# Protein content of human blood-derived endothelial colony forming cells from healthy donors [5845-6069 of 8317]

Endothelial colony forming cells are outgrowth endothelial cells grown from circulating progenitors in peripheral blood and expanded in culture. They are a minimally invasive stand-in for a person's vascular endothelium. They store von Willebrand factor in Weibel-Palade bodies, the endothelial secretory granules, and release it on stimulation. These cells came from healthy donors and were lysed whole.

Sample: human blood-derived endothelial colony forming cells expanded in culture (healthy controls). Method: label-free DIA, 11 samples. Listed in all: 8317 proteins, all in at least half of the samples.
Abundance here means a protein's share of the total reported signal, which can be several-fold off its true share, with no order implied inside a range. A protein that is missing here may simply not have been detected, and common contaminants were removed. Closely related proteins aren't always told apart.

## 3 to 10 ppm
  Adhesion G-protein coupled receptor G1 (ADGRG1)
  1-acyl-sn-glycerol-3-phosphate acyltransferase delta (AGPAT4)
  A-kinase anchor protein 11 (AKAP11)
  Ankyrin repeat domain-containing protein 27 (ANKRD27)
  Ankyrin repeat domain-containing protein 54 (ANKRD54)
  AP-4 complex subunit mu-1 (AP4M1)
  AP-5 complex subunit beta-1 (AP5B1)
  AP-5 complex subunit sigma-1 (AP5S1)
  Amyloid-beta A4 precursor protein-binding family A member 3 (APBA3)
  Aprataxin (APTX)
  ADP-ribosylation factor-related protein 1 (ARFRP1)
  Rho GTPase-activating protein 10 (ARHGAP10)
  Rho GTPase-activating protein 22 (ARHGAP22)
  Rho GTPase-activating protein 25 (ARHGAP25)
  AT-rich interactive domain-containing protein 4A (ARID4A)
  Histone chaperone ASF1B (ASF1B)
  Argininosuccinate synthase (ASS1)
  Tyrosine-protein kinase receptor UFO (AXL)
  D-beta-hydroxybutyrate dehydrogenase, mitochondrial (BDH1)
  Biogenesis of lysosome-related organelles complex 1 subunit 5 (BLOC1S5)
  Bone morphogenetic protein 6 (BMP6)
  Biorientation of chromosomes in cell division protein 1-like 1 (BOD1L1)
  BRCA1-associated protein (BRAP)
  Glycoprotein-N-acetylgalactosamine 3-beta-galactosyltransferase 1 (C1GALT1)
  Uncharacterized protein C1orf122 (C1orf122)
  Uncharacterized protein C3orf38 (C3orf38)
  UPF0415 protein C7orf25 (C7orf25)
  Uncharacterized protein C8orf58 (C8orf58)
  Voltage-dependent L-type calcium channel subunit beta-3 (CACNB3)
  Cullin-associated NEDD8-dissociated protein 2 (CAND2)
  Caspase-2 (CASP2)
  Cytosolic arginine sensor for mTORC1 subunit 2 (CASTOR2)
  Chromobox protein homolog 2 (CBX2)
  Coiled-coil domain-containing protein 102A (CCDC102A)
  Cerebral cavernous malformations 2 protein-like (CCM2L)
  Cyclin-T1 (CCNT1)
  Cell cycle progression protein 1 (CCPG1)
  CD302 antigen (CD302)
  Cdc42 effector protein 3 (CDC42EP3)
  Cyclin-dependent kinase 2-associated protein 1 (CDK2AP1)
  Ceramide kinase (CERK)
  Protein CIP2A (CIP2A)
  C-type lectin domain family 2 member B (CLEC2B)
  Chloride intracellular channel protein 2 (CLIC2)
  Dual specificity protein kinase CLK3 (CLK3)
  Protein CMSS1 (CMSS1)
  Cytochrome c oxidase assembly protein COX11, mitochondrial (COX11)
  Heme A synthase COX15 (COX15)
  Cartilage acidic protein 1 (CRTAC1)
  Chondroitin sulfate N-acetylgalactosaminyltransferase 1 (CSGALNACT1)
  Casein kinase I isoform gamma-3 (CSNK1G3)
  CTD small phosphatase-like protein 2 (CTDSPL2)
  Death domain-associated protein 6 (DAXX)
  DDB1- and CUL4-associated factor 16 (DCAF16)
  Probable ATP-dependent RNA helicase DDX49 (DDX49)
  C-myc promoter-binding protein (DENND4A)
  Diacylglycerol kinase eta (DGKH)
  Distal membrane-arm assembly complex protein 2 (DMAC2)
  DnaJ homolog subfamily B member 12 (DNAJB12)
  DnaJ homolog subfamily C member 30, mitochondrial (DNAJC30)
  Probable C-mannosyltransferase DPY19L4 (DPY19L4)
  tRNA-dihydrouridine(16/17) synthase [NAD(P)(+)]-like (DUS1L)
  tRNA-dihydrouridine(20) synthase [NAD(P)+]-like (DUS2)
  Dymeclin (DYM)
  Cytoplasmic dynein 2 heavy chain 1 (DYNC2H1)
  Eukaryotic translation initiation factor 4E transporter (EIF4ENIF1)
  ETS domain-containing protein Elk-3 (ELK3)
  Ectopic P granules protein 5 homolog (EPG5)
  DNA excision repair protein ERCC-6 (ERCC6)
  Glycosaminoglycan xylosylkinase (FAM20B)
  Fatty acyl-CoA reductase 2 (FAR2)
  Choline/ethanolamine transporter FLVCR2 (FLVCR2)
  Granule associated Rac and RHOG effector protein 1 (GARRE1)
  Gem-associated protein 2 (GEMIN2)
  Gem-associated protein 6 (GEMIN6)
  Gem-associated protein 7 (GEMIN7)
  GRB10-interacting GYF protein 1 (GIGYF1)
  Glucocorticoid modulatory element-binding protein 2 (GMEB2)
  Glycerophosphocholine phosphodiesterase GPCPD1 (GPCPD1)
  GPN-loop GTPase 3 (GPN3)
  Golgi pH regulator A (GPR89A/GPR89B)
  Glutathione S-transferase A5 (GSTA5)
  Host cell factor 2 (HCFC2)
  Adenosine 5'-monophosphoramidase HINT3 (HINT3)
  DNA-binding protein inhibitor ID-3 (ID3)
  Intraflagellar transport protein 122 homolog (IFT122)
  Interleukin-3 receptor subunit alpha (IL3RA)
  Katanin p60 ATPase-containing subunit A1 (KATNA1)
  ER lumen protein-retaining receptor 1 (KDELR1)
  Lysine-specific demethylase 5B (KDM5B)
  Kinesin-like protein KIF3B (KIF3B)
  Kelch-like protein 22 (KLHL22)
  Serine/threonine-protein kinase LATS1 (LATS1)
  Lamin tail domain-containing protein 2 (LMNTD2)
  MAP kinase-activating death domain protein (MADD)
  Dual specificity mitogen-activated protein kinase kinase 5 (MAP2K5)
  Dual specificity mitogen-activated protein kinase kinase 7 (MAP2K7)
  Mitogen-activated protein kinase kinase kinase 7 (MAP3K7)
  Mediator of DNA damage checkpoint protein 1 (MDC1)
  Mediator of RNA polymerase II transcription subunit 6 (MED6)
  E3 ubiquitin-protein ligase MGRN1 (MGRN1)
  Mitotic deacetylase-associated SANT domain protein (MIDEAS)
  Ubiquitin carboxyl-terminal hydrolase MINDY-1 (MINDY1)
  GATOR2 complex protein MIOS (MIOS)
  Target of rapamycin complex subunit LST8 (MLST8)
  Malonyl-CoA decarboxylase, mitochondrial (MLYCD)
  Matrix metalloproteinase-15 (MMP15)
  Macrophage mannose receptor 1 (MRC1)
  rRNA methyltransferase 1, mitochondrial (MRM1)
  Myb/SANT-like DNA-binding domain-containing protein 2 (MSANTD2)
  Methionyl-tRNA formyltransferase, mitochondrial (MTFMT)
  Methionine synthase reductase (MTRR)
  Myogenesis-regulating glycosidase (MYORG)
  N-alpha-acetyltransferase 16, NatA auxiliary subunit (NAA16)
  N-alpha-acetyltransferase 38, NatC auxiliary subunit (NAA38)
  NAD kinase (NADK)
  Nebulette (NEBL)
  Serine/threonine-protein kinase Nek6 (NEK6)
  Nuclear transcription factor Y subunit alpha (NFYA)
  Oxidized purine nucleoside triphosphate hydrolase (NUDT1)
  NAD-capped RNA hydrolase NUDT12 (NUDT12)
  Nuclear valosin-containing protein-like (NVL)
  Occludin (OCLN)
  5-oxoprolinase (OPLAH)
  Origin recognition complex subunit 2 (ORC2)
  Oxysterol-binding protein-related protein 1 (OSBPL1A)
  Presenilin-associated rhomboid-like protein, mitochondrial (PARL)
  Programmed cell death protein 2 (PDCD2)
  All trans-polyprenyl-diphosphate synthase PDSS2 (PDSS2)
  Peroxisomal ATPase PEX1 (PEX1)
  6-phosphofructo-2-kinase/fructose-2,6-bisphosphatase 3 (PFKFB3)
  Phosphatidylinositol 5-phosphate 4-kinase type-2 gamma (PIP4K2C)
  Membrane-associated phosphatidylinositol transfer protein 2 (PITPNM2)
  Polycystin-2 (PKD2)
  cAMP-dependent protein kinase inhibitor alpha (PKIA)
  Pleckstrin homology domain-containing family G member 5 (PLEKHG5)
  Phospholipid phosphatase 1 (PLPP1)
  Arginine/serine-rich protein PNISR (PNISR)
  Paraneoplastic antigen Ma1 (PNMA1)
  Protein O-linked-mannose beta-1,4-N-acetylglucosaminyltransferase 2 (POMGNT2)
  Ribonuclease P/MRP protein subunit POP5 (POP5)
  Protein kinase C iota type (PRKCI)
  Protein tyrosine phosphatase type IVA 2 (PTP4A2)
  PX domain-containing protein 1 (PXDC1)
  Ras-related protein Rab-31 (RAB31)
  Putative ribosome-binding factor A, mitochondrial (RBFA)
  RNA binding motif protein, X-linked-like-1 (RBMXL1)
  REST corepressor 1 (RCOR1)
  CapZ-interacting protein (RCSD1)
  Regulator of G-protein signaling 20 (RGS20)
  Inactive rhomboid protein 1 (RHBDF1)
  Ras and Rab interactor 3 (RIN3)
  Serine/threonine-protein kinase RIO1 (RIOK1)
  E3 ubiquitin ligase RNF121 (RNF121)
  E3 ubiquitin-protein ligase RNF149 (RNF149)
  E3 ubiquitin-protein ligase RNF220 (RNF220)
  mRNA-capping enzyme (RNGTT)
  RNA-binding region-containing protein 3 (RNPC3)
  Ras-responsive element-binding protein 1 (RREB1)
  Ribonucleoside-diphosphate reductase subunit M2 (RRM2)
  RUN and FYVE domain-containing protein 2 (RUFY2)
  Protein Smaug homolog 1 (SAMD4A)
  Sterile alpha motif domain-containing protein 9 (SAMD9)
  Sterile alpha motif domain-containing protein 9-like (SAMD9L)
  Sentrin-specific protease 8 (SENP8)
  Protein SERAC1 (SERAC1)
  Serine incorporator 3 (SERINC3)
  SH3 domain-binding protein 5 (SH3BP5)
  Solute carrier family 12 member 6 (SLC12A6)
  Peroxisomal membrane protein PMP34 (SLC25A17)
  Solute carrier family 25 member 32 (SLC25A32)
  Sulfate transporter (SLC26A2)
  Solute carrier family 35 member F2 (SLC35F2)
  Sarcolemmal membrane-associated protein (SLMAP)
  Mothers against decapentaplegic homolog 5 (SMAD5)
  Structural maintenance of chromosomes protein 6 (SMC6)
  Synaptosomal-associated protein 47 (SNAP47)
  StAR-related lipid transfer protein 3 (STARD3)
  Serine/threonine-protein kinase 11-interacting protein (STK11IP)
  Stonin-1 (STON1)
  Sulfotransferase 1C4 (SULT1C4)
  Synaptojanin-1 (SYNJ1)
  Transcription initiation factor TFIID subunit 5 (TAF5)
  Protein TASOR (TASOR)
  TATA box-binding protein-like 1 (TBPL1)
  Transcription elongation factor A protein-like 1 (TCEAL1)
  Tectonic-3 (TCTN3)
  Tudor and KH domain-containing protein (TDRKH)
  Testis-expressed protein 2 (TEX2)
  Transcription factor E3 (TFE3)
  Probable tRNA(His) guanylyltransferase (THG1L)
  Transmembrane protein 168 (TMEM168)
  Transmembrane protein 231 (TMEM231)
  Transmembrane protein 44 (TMEM44)
  Transmembrane protein 59 (TMEM59)
  Transmembrane protein 88 (TMEM88)
  Transmembrane protein 94 (TMEM94)
  Transmembrane protein 9B (TMEM9B)
  Tropomodulin-2 (TMOD2)
  Tumor necrosis factor receptor superfamily member 6B (TNFRSF6B)
  TNFAIP3-interacting protein 1 (TNIP1)
  Tumor protein D53 (TPD52L1)
  E3 ubiquitin-protein ligase TRIM11 (TRIM11)
  tRNA (adenine(58)-N(1))-methyltransferase non-catalytic subunit TRM6 (TRMT6)
  tRNA (adenine(58)-N(1))-methyltransferase catalytic subunit TRMT61A (TRMT61A)
  TSC22 domain family protein 2 (TSC22D2)
  Gamma-tubulin complex component 5 (TUBGCP5)
  Gamma-tubulin complex component 6 (TUBGCP6)
  UL16-binding protein 2 (ULBP2)
  Protein unc-119 homolog A (UNC119)
  Ubiquitin carboxyl-terminal hydrolase 28 (USP28)
  Ubiquitin carboxyl-terminal hydrolase 31 (USP31)
  Ubiquitin carboxyl-terminal hydrolase 34 (USP34)
  Wings apart-like protein homolog (WAPL)
  WD repeat-containing protein 7 (WDR7)
  YEATS domain-containing protein 2 (YEATS2)
  Threonylcarbamoyl-AMP synthase (YRDC)
  Zinc finger C2HC domain-containing protein 1A (ZC2HC1A)
  Palmitoyltransferase ZDHHC20 (ZDHHC20)
  Zinc finger E-box-binding homeobox 1 (ZEB1)
  Zinc finger FYVE domain-containing protein 9 (ZFYVE9)
  Zinc finger protein 148 (ZNF148)
  Zinc finger protein 609 (ZNF609)
  Zinc finger protein 687 (ZNF687)
  Zinc finger protein 800 (ZNF800)